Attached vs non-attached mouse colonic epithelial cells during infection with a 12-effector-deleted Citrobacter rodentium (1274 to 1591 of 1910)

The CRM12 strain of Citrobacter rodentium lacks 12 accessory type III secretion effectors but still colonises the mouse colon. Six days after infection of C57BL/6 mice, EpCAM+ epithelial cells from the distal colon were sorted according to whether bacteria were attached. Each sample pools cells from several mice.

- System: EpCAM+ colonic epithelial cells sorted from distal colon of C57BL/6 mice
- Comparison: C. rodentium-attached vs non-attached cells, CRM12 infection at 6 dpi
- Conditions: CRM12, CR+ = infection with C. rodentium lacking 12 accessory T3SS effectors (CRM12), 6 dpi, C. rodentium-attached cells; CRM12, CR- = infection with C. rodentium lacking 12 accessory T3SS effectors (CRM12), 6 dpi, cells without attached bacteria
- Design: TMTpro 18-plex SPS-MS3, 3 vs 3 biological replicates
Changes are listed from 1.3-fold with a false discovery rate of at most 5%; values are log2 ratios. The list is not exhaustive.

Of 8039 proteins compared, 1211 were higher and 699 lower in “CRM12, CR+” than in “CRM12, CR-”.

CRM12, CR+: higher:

| Symbol | Protein name | Organism | Log2 fold change | q |
| --- | --- | --- | --- | --- |
| galM | Aldose 1-epimerase | Citrobacter rodentium | +1.7 | 0.02 |
| bcsB | Cyclic di-GMP-binding protein | Citrobacter rodentium | +1.7 | 0.02 |
| kdsA | 2-dehydro-3-deoxyphosphooctonate aldolase | Citrobacter rodentium | +1.7 | 0.02 |
| rimM | Ribosome maturation factor RimM | Citrobacter rodentium | +1.7 | 0.03 |
| ROD_08211 | Putative exported protein | Citrobacter rodentium | +1.7 | 0.02 |
| pyrI | Aspartate carbamoyltransferase regulatory chain | Citrobacter rodentium | +1.6 | 0.02 |
| ROD_49501 | Transposase | Citrobacter rodentium | +1.6 | 0.03 |
| ftsX | Cell division protein FtsX | Citrobacter rodentium | +1.6 | 0.03 |
| ppk | Polyphosphate kinase | Citrobacter rodentium | +1.6 | 0.02 |
| rhlE | ATP-dependent RNA helicase RhlE | Citrobacter rodentium | +1.6 | 0.02 |
| ROD_24361 | Arsenate reductase | Citrobacter rodentium | +1.6 | 0.03 |
| ROD_46301 | Transcriptional regulator | Citrobacter rodentium | +1.6 | 0.02 |
| nrdR | Transcriptional repressor NrdR | Citrobacter rodentium | +1.6 | 0.03 |
| znuC | Zinc import ATP-binding protein | Citrobacter rodentium | +1.6 | 0.02 |
| glmS | Glutamine--fructose-6-phosphate aminotransferase [isomerizing] | Citrobacter rodentium | +1.6 | 0.02 |
| ROD_45631 | Putative zinc-binding dehydrogenase | Citrobacter rodentium | +1.6 | 0.04 |
| ROD_40201 | Putative NADPH-dependent FMN reductase | Citrobacter rodentium | +1.6 | 0.04 |
| uspA | Universal stress protein | Citrobacter rodentium | +1.6 | 0.03 |
| ROD_14601 | Putative exported protein | Citrobacter rodentium | +1.6 | 0.03 |
| ghrA | Glyoxylate/hydroxypyruvate reductase A | Citrobacter rodentium | +1.6 | 0.03 |
| ROD_06721 | PhoH-like protein | Citrobacter rodentium | +1.6 | 0.02 |
| ROD_13291 | Putative phosphatase | Citrobacter rodentium | +1.6 | 0.03 |
| Ehd2 | EH domain-containing protein 2 | Mus musculus | +1.6 | 0.02 |
| aspC | Aminotransferase | Citrobacter rodentium | +1.6 | 0.04 |
| valS | Valine--tRNA ligase | Citrobacter rodentium | +1.6 | 0.02 |
| gntY | Fe/S biogenesis protein NfuA | Citrobacter rodentium | +1.6 | 0.03 |
| ROD_07101 | Type 2 GTP cyclohydrolase I | Citrobacter rodentium | +1.6 | 0.02 |
| oxyR | Hydrogen peroxide-inducible regulon activator | Citrobacter rodentium | +1.6 | 0.03 |
| ROD_15181 | Putative aldehyde dehydrogenase | Citrobacter rodentium | +1.6 | 0.02 |
| dos | Heme-regulated cyclic AMP phosphodiesterase (Direct oxygen sensor protein) | Citrobacter rodentium | +1.6 | 0.02 |
| ribH | 6,7-dimethyl-8-ribityllumazine synthase | Citrobacter rodentium | +1.6 | 0.02 |
| deoB | Phosphopentomutase | Citrobacter rodentium | +1.6 | 0.02 |
| fhuA | Ferrichrome-iron TonB-dependent receptor | Citrobacter rodentium | +1.6 | 0.02 |
| ROD_13261 | Putative sodium:dicarboxylate symporter | Citrobacter rodentium | +1.6 | 0.02 |
| ROD_32991 | Cytoplasmic protein | Citrobacter rodentium | +1.6 | 0.03 |
| tauD | Alpha-ketoglutarate-dependent taurine dioxygenase | Citrobacter rodentium | +1.6 | 0.04 |
| katG | Catalase-peroxidase | Citrobacter rodentium | +1.6 | 0.02 |
| tyrA | T-protein | Citrobacter rodentium | +1.6 | 0.05 |
| yjbJ | UPF0337 protein YjbJ | Citrobacter rodentium | +1.6 | 0.02 |
| Col14a1 | Collagen alpha-1(XIV) chain | Mus musculus | +1.6 | 0.02 |
| ROD_p1521 | Molecular chaperone GroEL | Citrobacter rodentium | +1.6 | 0.02 |
| parC | DNA topoisomerase 4 subunit A | Citrobacter rodentium | +1.6 | 0.02 |
| trmB | tRNA (guanine-N(7)-)-methyltransferase | Citrobacter rodentium | +1.6 | 0.03 |
| ROD_17331 | Putative short chain dehydrogenase | Citrobacter rodentium | +1.6 | 0.04 |
| potD | Putrescine-binding periplasmic protein | Citrobacter rodentium | +1.6 | 0.03 |
| cydD | Transport ATP-binding protein CydD | Citrobacter rodentium | +1.6 | 0.02 |
| osmC | Peroxiredoxin (Osmotically-inducible protein C) | Citrobacter rodentium | +1.6 | 0.03 |
| ROD_12341 | Four-helix bundle copper-binding protein | Citrobacter rodentium | +1.6 | 0.03 |
| lysS | Lysine--tRNA ligase | Citrobacter rodentium | +1.6 | 0.02 |
| hemC | Porphobilinogen deaminase | Citrobacter rodentium | +1.6 | 0.02 |
| ftsA | Cell division protein FtsA | Citrobacter rodentium | +1.6 | 0.02 |
| proV | Glycine betaine/L-proline ABC transporter,ATP-binding protein | Citrobacter rodentium | +1.6 | 0.02 |
| Myh11 | Myosin-11 | Mus musculus | +1.6 | 0.02 |
| deoD | Purine nucleoside phosphorylase DeoD-type | Citrobacter rodentium | +1.6 | 0.02 |
| ilvI | Acetolactate synthase | Citrobacter rodentium | +1.6 | 0.04 |
| aroC | Chorismate synthase | Citrobacter rodentium | +1.6 | 0.02 |
| leuD | 3-isopropylmalate dehydratase small subunit | Citrobacter rodentium | +1.6 | 0.04 |
| Plin4 | Perilipin-4 | Mus musculus | +1.6 | 0.02 |
| ROD_10091 | Putative 2Fe-2S iron-sulfur cluster binding protein | Citrobacter rodentium | +1.6 | 0.02 |
| osmY | Osmotically-inducible protein Y | Citrobacter rodentium | +1.6 | 0.04 |
| argS | Arginine--tRNA ligase | Citrobacter rodentium | +1.6 | 0.03 |
| pepD | Aminoacyl-histidine dipeptidase | Citrobacter rodentium | +1.6 | 0.03 |
| pgl | 6-phosphogluconolactonase | Citrobacter rodentium | +1.6 | 0.02 |
| ROD_33731 | Protein adenylyltransferase | Citrobacter rodentium | +1.6 | 0.03 |
| gloB | Hydroxyacylglutathione hydrolase | Citrobacter rodentium | +1.6 | 0.02 |
| ROD_20791 | DUF4747 family protein | Citrobacter rodentium | +1.6 | 0.02 |
| dnaA | Chromosomal replication initiator protein DnaA | Citrobacter rodentium | +1.6 | 0.02 |
| ROD_46761 | Putative acetyltransferase | Citrobacter rodentium | +1.6 | 0.03 |
| ydfG | NADP-dependent L-serine/L-allo-threonine dehydrogenase | Citrobacter rodentium | +1.6 | 0.03 |
| oppD | Oligopeptide ABC transporter, ATP-binding protein | Citrobacter rodentium | +1.6 | 0.02 |
| argE | Acetylornithine deacetylase | Citrobacter rodentium | +1.6 | 0.03 |
| fruB | Multiphosphoryl transfer protein | Citrobacter rodentium | +1.6 | 0.03 |
| coaBC | Coenzyme A biosynthesis bifunctional protein CoaBC | Citrobacter rodentium | +1.6 | 0.05 |
| rpoE | RNA polymerase sigma factor | Citrobacter rodentium | +1.6 | 0.03 |
| frsA | Esterase FrsA | Citrobacter rodentium | +1.6 | 0.02 |
| nagE | N-acetylglucosamine-specific PTS system EIICBA components | Citrobacter rodentium | +1.6 | 0.03 |
| proS | Proline--tRNA ligase | Citrobacter rodentium | +1.6 | 0.02 |
| tgt | Queuine tRNA-ribosyltransferase | Citrobacter rodentium | +1.6 | 0.03 |
| ROD_28351 | AMP nucleosidase | Citrobacter rodentium | +1.6 | 0.02 |
| ROD_47691 | LysR-family transcriptional regulator | Citrobacter rodentium | +1.5 | 0.03 |
| Cldn4 | Claudin-4 | Mus musculus | +1.5 | 0.02 |
| tktB | Transketolase | Citrobacter rodentium | +1.5 | 0.02 |
| ROD_44531 | OsmC family protein | Citrobacter rodentium | +1.5 | 0.03 |
| kdgK | 2-dehydro-3-deoxygluconokinase | Citrobacter rodentium | +1.5 | 0.03 |
| tpx | Thiol peroxidase | Citrobacter rodentium | +1.5 | 0.03 |
| trpB | Tryptophan synthase beta chain | Citrobacter rodentium | +1.5 | 0.03 |
| gmhA | Phosphoheptose isomerase | Citrobacter rodentium | +1.5 | 0.02 |
| ROD_23891 | Putative lipoprotein | Citrobacter rodentium | +1.5 | 0.02 |
| pyrC | Dihydroorotase | Citrobacter rodentium | +1.5 | 0.04 |
| ROD_17311 | Protein yciN | Citrobacter rodentium | +1.5 | 0.04 |
| artI | Arginine ABC transporter, substrate-binding protein | Citrobacter rodentium | +1.5 | 0.03 |
| rbsB | D-ribose ABC transporter, substrate-binding protein | Citrobacter rodentium | +1.5 | 0.04 |
| lolB | Outer-membrane lipoprotein LolB | Citrobacter rodentium | +1.5 | 0.02 |
| slyA | Transcriptional regulator SlyA | Citrobacter rodentium | +1.5 | 0.02 |
| gcvT | Aminomethyltransferase | Citrobacter rodentium | +1.5 | 0.03 |
| grxB | Glutaredoxin 2 | Citrobacter rodentium | +1.5 | 0.04 |
| add | Adenosine deaminase | Citrobacter rodentium | +1.5 | 0.02 |
| ROD_45461 | Putative ABC transporter, substrate-binding protein | Citrobacter rodentium | +1.5 | 0.02 |
| ROD_07741 | Putative phosphatidylethanolamine-binding protein | Citrobacter rodentium | +1.5 | 0.02 |
| amiA | N-acetylmuramoyl-L-alanine amidase | Citrobacter rodentium | +1.5 | 0.02 |
| fbaB | Fructose-bisphosphate aldolase class 1 | Citrobacter rodentium | +1.5 | 0.03 |
| pyrH | Uridylate kinase | Citrobacter rodentium | +1.5 | 0.04 |
| ruvA | Holliday junction ATP-dependent DNA helicase RuvA | Citrobacter rodentium | +1.5 | 0.02 |
| aroA | 3-phosphoshikimate 1-carboxyvinyltransferase | Citrobacter rodentium | +1.5 | 0.03 |
| proC | Pyrroline-5-carboxylate reductase | Citrobacter rodentium | +1.5 | 0.03 |
| ROD_15441 | Malto-oligosyltrehalose trehalohydrolase | Citrobacter rodentium | +1.5 | 0.04 |
| rpsT | 30S ribosomal protein S20 | Citrobacter rodentium | +1.5 | 0.03 |
| gltI | Glutamate/aspartate ABC transporter,substrate-binding protein | Citrobacter rodentium | +1.5 | 0.04 |
| Pgm5 | Phosphoglucomutase-like protein 5 | Mus musculus | +1.5 | 0.02 |
| gabD | Succinate-semialdehyde dehydrogenase | Citrobacter rodentium | +1.5 | 0.02 |
| ppiB | Peptidyl-prolyl cis-trans isomerase | Citrobacter rodentium | +1.5 | 0.03 |
| gcvP | Glycine dehydrogenase (decarboxylating) | Citrobacter rodentium | +1.5 | 0.02 |
| murE | UDP-N-acetylmuramoyl-L-alanyl-D-glutamate--2,6-diaminopimelate ligase | Citrobacter rodentium | +1.5 | 0.03 |
| ROD_21711 | Glycosyl transferase | Citrobacter rodentium | +1.5 | 0.02 |
| lapA | Lipopolysaccharide assembly protein A | Citrobacter rodentium | +1.5 | 0.04 |
| moaB | Molybdenum cofactor biosynthesis protein B | Citrobacter rodentium | +1.5 | 0.04 |
| hemL | Glutamate-1-semialdehyde 2,1-aminomutase | Citrobacter rodentium | +1.5 | 0.02 |
| argC | N-acetyl-gamma-glutamyl-phosphate reductase | Citrobacter rodentium | +1.5 | 0.04 |
| dapB | 4-hydroxy-tetrahydrodipicolinate reductase | Citrobacter rodentium | +1.5 | 0.04 |
| ROD_31501 | Putative exported protein | Citrobacter rodentium | +1.5 | 0.04 |
| aspA | Aspartate ammonia-lyase | Citrobacter rodentium | +1.5 | 0.02 |
| pstS | Phosphate-binding protein PstS | Citrobacter rodentium | +1.5 | 0.03 |
| mrcB | Penicillin-binding protein 1B | Citrobacter rodentium | +1.5 | 0.02 |
| cbl | LysR-family transcriptional regulator | Citrobacter rodentium | +1.5 | 0.02 |
| clpA | ATP-dependent Clp protease ATP-binding subunit | Citrobacter rodentium | +1.5 | 0.04 |
| accB | Biotin carboxyl carrier protein of acetyl-CoA carboxylase | Citrobacter rodentium | +1.5 | 0.03 |
| F12 | Coagulation factor XII | Mus musculus | +1.4 | 0.02 |
| arcA | Aerobic respiration control protein | Citrobacter rodentium | +1.4 | 0.03 |
| phoU | Phosphate-specific transport system accessory protein PhoU | Citrobacter rodentium | +1.4 | 0.02 |
| ROD_18851 | Putative membrane protein | Citrobacter rodentium | +1.4 | 0.03 |
| Rab3b | Ras-related protein Rab-3B | Mus musculus | +1.4 | 0.02 |
| glgA | Glycogen synthase | Citrobacter rodentium | +1.4 | 0.02 |
| mdoD | Glucans biosynthesis protein D | Citrobacter rodentium | +1.4 | 0.03 |
| kdpB | Potassium-transporting ATPase ATP-binding subunit | Citrobacter rodentium | +1.4 | 0.03 |
| argI | ornithine carbamoyltransferase | Citrobacter rodentium | +1.4 | 0.03 |
| phoP | Two-component response regulator | Citrobacter rodentium | +1.4 | 0.03 |
| prfB | Peptide chain release factor 2 | Citrobacter rodentium | +1.4 | 0.03 |
| tyrB | Aminotransferase | Citrobacter rodentium | +1.4 | 0.02 |
| prfA | Peptide chain release factor 1 | Citrobacter rodentium | +1.4 | 0.02 |
| Clca1 | Calcium-activated chloride channel regulator 1 | Mus musculus | +1.4 | 0.02 |
| trpS | Tryptophan--tRNA ligase | Citrobacter rodentium | +1.4 | 0.03 |
| mog | Molybdopterin biosynthesis Mog protein | Citrobacter rodentium | +1.4 | 0.02 |
| pheA | Bifunctional chorismate mutase/prephenate dehydratase | Citrobacter rodentium | +1.4 | 0.03 |
| sthA | Soluble pyridine nucleotide transhydrogenase | Citrobacter rodentium | +1.4 | 0.03 |
| Fgg | Fibrinogen gamma chain | Mus musculus | +1.4 | 0.04 |
| Slco2a1 | Solute carrier organic anion transporter family member 2A1 | Mus musculus | +1.4 | 0.02 |
| ROD_33381 | AAA_15 domain-containing protein | Citrobacter rodentium | +1.4 | 0.04 |
| argA | Amino-acid acetyltransferase | Citrobacter rodentium | +1.4 | 0.03 |
| fnr | Fumarate and nitrate reduction regulatory protein | Citrobacter rodentium | +1.4 | 0.03 |
| hisH | Imidazole glycerol phosphate synthase subunit HisH | Citrobacter rodentium | +1.4 | 0.03 |
| hslO | 33 kDa chaperonin | Citrobacter rodentium | +1.4 | 0.04 |
| glnG | DNA-binding transcriptional regulator NtrC | Citrobacter rodentium | +1.4 | 0.02 |
| ldhA | D-lactate dehydrogenase | Citrobacter rodentium | +1.4 | 0.03 |
| ecfE | Zinc metalloprotease | Citrobacter rodentium | +1.4 | 0.02 |
| ROD_22441 | ABC transporter, substrate-binding protein | Citrobacter rodentium | +1.4 | 0.03 |
| prfC | Peptide chain release factor 3 | Citrobacter rodentium | +1.4 | 0.02 |
| pepQ | Xaa-Pro dipeptidase | Citrobacter rodentium | +1.4 | 0.03 |
| tamA | Translocation and assembly module subunit TamA | Citrobacter rodentium | +1.4 | 0.04 |
| Hspb1 | Heat shock protein beta-1 | Mus musculus | +1.4 | 0.02 |
| nlpI | Lipoprotein NlpI | Citrobacter rodentium | +1.4 | 0.04 |
| pncB | Nicotinate phosphoribosyltransferase | Citrobacter rodentium | +1.4 | 0.04 |
| glgP | Alpha-1,4 glucan phosphorylase | Citrobacter rodentium | +1.4 | 0.02 |
| glmM | Phosphoglucosamine mutase | Citrobacter rodentium | +1.4 | 0.02 |
| wzzB | Chain length determinant protein | Citrobacter rodentium | +1.4 | 0.02 |
| potF | Putrescine-binding periplasmic protein | Citrobacter rodentium | +1.4 | 0.05 |
| macA | Macrolide-specific efflux protein | Citrobacter rodentium | +1.4 | 0.02 |
| artJ | Arginine ABC transporter, substrate-binding protein | Citrobacter rodentium | +1.4 | 0.04 |
| hldE | Bifunctional protein HldE | Citrobacter rodentium | +1.4 | 0.02 |
| Abca1 | Phospholipid-transporting ATPase ABCA1 | Mus musculus | +1.4 | 0.02 |
| argR | Arginine repressor | Citrobacter rodentium | +1.4 | 0.03 |
| metH | Methionine synthase | Citrobacter rodentium | +1.4 | 0.03 |
| ROD_34261 | site-specific DNA-methyltransferase (adenine-specific) | Citrobacter rodentium | +1.4 | 0.04 |
| ROD_33051 | DgaE family pyridoxal phosphate-dependent ammonia lyase | Citrobacter rodentium | +1.4 | 0.04 |
| atpB | ATP synthase subunit a | Citrobacter rodentium | +1.4 | 0.03 |
| Csrp1 | Cysteine and glycine-rich protein 1 | Mus musculus | +1.4 | 0.02 |
| rdoA | Stress response kinase A | Citrobacter rodentium | +1.4 | 0.04 |
| mrcA | Penicillin-binding protein 1A | Citrobacter rodentium | +1.4 | 0.04 |
| mtlD | Mannitol-1-phosphate 5-dehydrogenase | Citrobacter rodentium | +1.4 | 0.03 |
| sseA | Sulfurtransferase | Citrobacter rodentium | +1.3 | 0.04 |
| ROD_03421 | Putative exported virulence protein | Citrobacter rodentium | +1.3 | 0.02 |
| polA | DNA polymerase I | Citrobacter rodentium | +1.3 | 0.02 |
| entB | isochorismatase | Citrobacter rodentium | +1.3 | 0.02 |
| ROD_32951 | UPF0307 protein ROD_32951 | Citrobacter rodentium | +1.3 | 0.04 |
| ROD_06201 | ERF1_3 domain-containing protein | Citrobacter rodentium | +1.3 | 0.04 |
| ROD_18721 | Putative signal transduction protein | Citrobacter rodentium | +1.3 | 0.04 |
| Pdlim3 | PDZ and LIM domain protein 3 | Mus musculus | +1.3 | 0.02 |
| sufD | Component of SufB-SufC-SufD cysteine desulfurase activator complex | Citrobacter rodentium | +1.3 | 0.03 |
| ROD_12011 | ABC transporter, periplasmic binding component | Citrobacter rodentium | +1.3 | 0.04 |
| dcp | Dipeptidyl carboxypeptidase II | Citrobacter rodentium | +1.3 | 0.05 |
| ROD_17471 | Ferritin-like domain-containing protein | Citrobacter rodentium | +1.3 | 0.04 |
| leuC | 3-isopropylmalate dehydratase large subunit | Citrobacter rodentium | +1.3 | 0.03 |
| sepL | T3SS secretion switching protein SepL | Citrobacter rodentium | +1.3 | 0.05 |
| ROD_08351 | ABC transporter, substrate-binding protein | Citrobacter rodentium | +1.3 | 0.02 |
| azoR | FMN dependent NADH:quinone oxidoreductase | Citrobacter rodentium | +1.3 | 0.05 |
| torY | Cytochrome c-type protein | Citrobacter rodentium | +1.3 | 0.02 |
| cafA | Ribonuclease G | Citrobacter rodentium | +1.3 | 0.02 |
| ROD_12661 | tRNA_edit domain-containing protein | Citrobacter rodentium | +1.3 | 0.03 |
| ROD_10721 | Iron uptake system component EfeO | Citrobacter rodentium | +1.3 | 0.04 |
| P4ha1 | Prolyl 4-hydroxylase subunit alpha-1 | Mus musculus | +1.3 | 0.02 |
| putA | Bifunctional protein PutA | Citrobacter rodentium | +1.3 | 0.02 |
| ROD_16031 | Putative lipoprotein | Citrobacter rodentium | +1.3 | 0.02 |
| Vtn | Vitronectin | Mus musculus | +1.3 | 0.02 |
| pepN | Aminopeptidase N | Citrobacter rodentium | +1.3 | 0.04 |
| gor | Glutathione reductase | Citrobacter rodentium | +1.3 | 0.02 |
| phoA | Alkaline phosphatase | Citrobacter rodentium | +1.3 | 0.03 |
| talA | Transaldolase | Citrobacter rodentium | +1.3 | 0.03 |
| ROD_11151 | UPF0312 protein ROD_11151 | Citrobacter rodentium | +1.3 | 0.04 |
| Apoa4 | Apolipoprotein A-IV | Mus musculus | +1.3 | 0.02 |
| Ckm | Creatine kinase M-type | Mus musculus | +1.3 | 0.02 |
| ROD_40291 | Putative phosphatase | Citrobacter rodentium | +1.3 | 0.04 |
| Fosb | Protein FosB | Mus musculus | +1.3 | 0.02 |
| murI | Glutamate racemase | Citrobacter rodentium | +1.3 | 0.04 |
| Smtn | Smoothelin | Mus musculus | +1.3 | 0.02 |
| Mylk | Myosin light chain kinase, smooth muscle | Mus musculus | +1.3 | 0.02 |
| uspF | Universal stress protein f | Citrobacter rodentium | +1.3 | 0.03 |
| Ifrd1 | Interferon-related developmental regulator 1 | Mus musculus | +1.3 | 0.02 |
| ROD_03761 | Putative transcriptional regulator | Citrobacter rodentium | +1.3 | 0.04 |
| Slc3a1 | Amino acid transporter heavy chain SLC3A1 | Mus musculus | +1.3 | 0.02 |
| topA | DNA topoisomerase 1 | Citrobacter rodentium | +1.3 | 0.03 |
| Muc2 | Mucin-2 | Mus musculus | +1.3 | 0.02 |
| Flnc | Filamin-C | Mus musculus | +1.3 | 0.02 |
| Serpinf2 | Alpha-2-antiplasmin | Mus musculus | +1.3 | 0.02 |
| ygfZ | tRNA-modifying protein YgfZ | Citrobacter rodentium | +1.3 | 0.04 |
| lexA | LexA repressor | Citrobacter rodentium | +1.2 | 0.02 |
| fmt | Methionyl-tRNA formyltransferase | Citrobacter rodentium | +1.2 | 0.04 |
| Abhd2 | Monoacylglycerol lipase ABHD2 | Mus musculus | +1.2 | 0.02 |
| Sparcl1 | SPARC-like protein 1 | Mus musculus | +1.2 | 0.02 |
| prt1 | Neutral metalloproteinase | Citrobacter rodentium | +1.2 | 0.02 |
| Serpinh1 | Serpin H1 | Mus musculus | +1.2 | 0.04 |
| pdxY | Pyridoxal kinase PdxY | Citrobacter rodentium | +1.2 | 0.03 |
| nrdB | ribonucleoside-diphosphate reductase | Citrobacter rodentium | +1.2 | 0.02 |
| murD | UDP-N-acetylmuramoylalanine--D-glutamate ligase | Citrobacter rodentium | +1.2 | 0.04 |
| ftsI | Peptidoglycan D,D-transpeptidase FtsI | Citrobacter rodentium | +1.2 | 0.04 |
| aroG | Phospho-2-dehydro-3-deoxyheptonate aldolase | Citrobacter rodentium | +1.2 | 0.04 |
| raiA | Ribosome-associated inhibitor A | Citrobacter rodentium | +1.2 | 0.04 |
| cysC | Adenylyl-sulfate kinase | Citrobacter rodentium | +1.2 | 0.04 |
| ROD_26921 | Putative aminotransferase | Citrobacter rodentium | +1.2 | 0.03 |
| mukF | Chromosome partition protein MukF | Citrobacter rodentium | +1.2 | 0.03 |
| glyQ | Glycine--tRNA ligase alpha subunit | Citrobacter rodentium | +1.2 | 0.02 |
| ROD_49511 | CopG family transcriptional regulator | Citrobacter rodentium | +1.2 | 0.04 |
| argT | Lysine-arginine-ornithine-binding periplasmic protein | Citrobacter rodentium | +1.2 | 0.03 |
| pdxJ | Pyridoxine 5'-phosphate synthase | Citrobacter rodentium | +1.2 | 0.04 |
| mfd | Transcription-repair-coupling factor | Citrobacter rodentium | +1.2 | 0.04 |
| ROD_46791 | Putative general stress protein | Citrobacter rodentium | +1.2 | 0.03 |
| espM2 | Putative T3SS effector protein EspM2 | Citrobacter rodentium | +1.2 | 0.04 |
| ROD_22141 | Lipase_3 domain-containing protein | Citrobacter rodentium | +1.2 | 0.05 |
| pgm | phosphoglucomutase (alpha-D-glucose-1,6-bisphosphate-dependent) | Citrobacter rodentium | +1.2 | 0.02 |
| cirA | Colicin I TonB-dependent receptor | Citrobacter rodentium | +1.2 | 0.03 |
| Slc2a5 | Solute carrier family 2, facilitated glucose transporter member 5 | Mus musculus | +1.2 | 0.02 |
| trmU | tRNA-specific 2-thiouridylase MnmA | Citrobacter rodentium | +1.2 | 0.03 |
| rplR | 50S ribosomal protein L18 | Citrobacter rodentium | +1.2 | 0.03 |
| clpP | ATP-dependent Clp protease proteolytic subunit | Citrobacter rodentium | +1.2 | 0.03 |

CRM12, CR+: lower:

| Gene | Name | Log2 fold change | q |
| --- | --- | --- | --- |
| Rif1 | Telomere-associated protein RIF1 | -0.4 | 0.02 |
| Tpd52 | Tumor protein D52 | -0.4 | 0.05 |
| Arih1 | E3 ubiquitin-protein ligase ARIH1 | -0.4 | 0.03 |
| Igsf8 | Immunoglobulin superfamily member 8 | -0.4 | 0.03 |
| Ezh2 | Histone-lysine N-methyltransferase EZH2 | -0.4 | 0.04 |
| Dynll2 | Dynein light chain 2, cytoplasmic | -0.4 | 0.03 |
| Srsf1 | Serine/arginine-rich splicing factor 1 | -0.4 | 0.02 |
| Cpne2 | Copine-2 | -0.4 | 0.02 |
| Tuba4a | Tubulin alpha-4A chain | -0.4 | 0.02 |
| Rock2 | Rho-associated protein kinase 2 | -0.4 | 0.02 |
| Exosc2 | Exosome complex component RRP4 | -0.4 | 0.02 |
| Uqcc2 | Ubiquinol-cytochrome c reductase complex assembly factor 2 | -0.4 | 0.02 |
| Pphln1 | Periphilin-1 | -0.4 | 0.05 |
| Irak4 | Interleukin-1 receptor-associated kinase 4 | -0.4 | 0.03 |
| Exosc10 | Exosome complex component 10 | -0.4 | 0.02 |
| Nsmce3 | Non-structural maintenance of chromosomes element 3 homolog | -0.4 | 0.02 |
| Gng5 | Guanine nucleotide-binding protein G(I)/G(S)/G(O) subunit gamma-5 | -0.4 | 0.03 |
| Hnrnpa0 | Heterogeneous nuclear ribonucleoprotein A0 | -0.4 | 0.02 |
| Rap1gds1 | Rap1 GTPase-GDP dissociation stimulator 1 | -0.4 | 0.03 |
| Pmm2 | Phosphomannomutase 2 | -0.4 | 0.02 |
| Gemin2 | Gem-associated protein 2 | -0.4 | 0.03 |
| Osbp | Oxysterol-binding protein 1 | -0.4 | 0.02 |
| Ufd1 | Ubiquitin recognition factor in ER-associated degradation protein 1 | -0.4 | 0.02 |
| Nsfl1c | NSFL1 cofactor p47 | -0.4 | 0.04 |
| Nepro | Nucleolus and neural progenitor protein | -0.4 | 0.02 |
| Itpa | Inosine triphosphate pyrophosphatase | -0.4 | 0.03 |
| Osbpl1a | Oxysterol-binding protein-related protein 1 | -0.4 | 0.03 |
| Chmp2b | Charged multivesicular body protein 2b | -0.4 | 0.03 |
| Slc39a14 | Metal cation symporter ZIP14 | -0.4 | 0.05 |
| Cox16 | Cytochrome c oxidase assembly protein COX16 homolog, mitochondrial | -0.4 | 0.04 |
| Iws1 | Protein IWS1 homolog | -0.4 | 0.02 |
| Ncbp3 | Nuclear cap-binding protein subunit 3 | -0.4 | 0.02 |
| Fbp2 | Fructose-1,6-bisphosphatase isozyme 2 | -0.4 | 0.03 |
| Cfdp1 | Craniofacial development protein 1 | -0.4 | 0.05 |
| Nub1 | NEDD8 ultimate buster 1 | -0.4 | 0.04 |
| Ankmy2 | Ankyrin repeat and MYND domain-containing protein 2 | -0.4 | 0.02 |
| Taldo1 | Transaldolase | -0.4 | 0.03 |
| Mtfr1l | Mitochondrial fission regulator 1-like | -0.4 | 0.04 |
| Brk1 | Protein BRICK1 | -0.4 | 0.03 |
| Nxf1 | Nuclear RNA export factor 1 | -0.4 | 0.02 |
| DSCC1 | Sister chromatid cohesion protein DCC1 | -0.4 | 0.04 |
| Exosc1 | Exosome complex component CSL4 | -0.4 | 0.03 |
| Cse1l | Exportin-2 | -0.4 | 0.03 |
| Akr1b1 | Aldo-keto reductase family 1 member B1 | -0.4 | 0.04 |
| Aldoa | Fructose-bisphosphate aldolase A | -0.4 | 0.02 |
| Usp47 | Ubiquitin carboxyl-terminal hydrolase 47 | -0.4 | 0.02 |
| Isg20l2 | Interferon-stimulated 20 kDa exonuclease-like 2 | -0.4 | 0.02 |
| Rbmx2 | RNA-binding motif protein, X-linked 2 | -0.4 | 0.04 |
| Prdx1 | Peroxiredoxin-1 | -0.4 | 0.03 |
| Clec2d | C-type lectin domain family 2 member D | -0.4 | 0.03 |
| Casc3 | Protein CASC3 | -0.4 | 0.05 |
| Prps2 | Ribose-phosphate pyrophosphokinase 2 | -0.4 | 0.03 |
| Ikbke | Inhibitor of nuclear factor kappa-B kinase subunit epsilon | -0.4 | 0.03 |
| Ctps1 | CTP synthase 1 | -0.4 | 0.03 |
| Ctdspl2 | CTD small phosphatase-like protein 2 | -0.4 | 0.04 |
| Shmt2 | Serine hydroxymethyltransferase, mitochondrial | -0.4 | 0.02 |
| Optn | Optineurin | -0.4 | 0.02 |
| Nedd4 | E3 ubiquitin-protein ligase NEDD4 | -0.4 | 0.03 |
| Ddah1 | N(G),N(G)-dimethylarginine dimethylaminohydrolase 1 | -0.4 | 0.02 |
| Elavl1 | ELAV-like protein 1 | -0.4 | 0.02 |
| Rrp8 | Ribosomal RNA-processing protein 8 | -0.4 | 0.03 |
| Gpd1 | Glycerol-3-phosphate dehydrogenase [NAD(+)], cytoplasmic | -0.4 | 0.02 |
| Fxr2 | RNA-binding protein FXR2 | -0.4 | 0.02 |
| Ddx28 | Probable ATP-dependent RNA helicase DDX28 | -0.4 | 0.02 |
| Cpped1 | Serine/threonine-protein phosphatase CPPED1 | -0.4 | 0.04 |
| Cdk5rap1 | Mitochondrial tRNA methylthiotransferase CDK5RAP1 | -0.4 | 0.05 |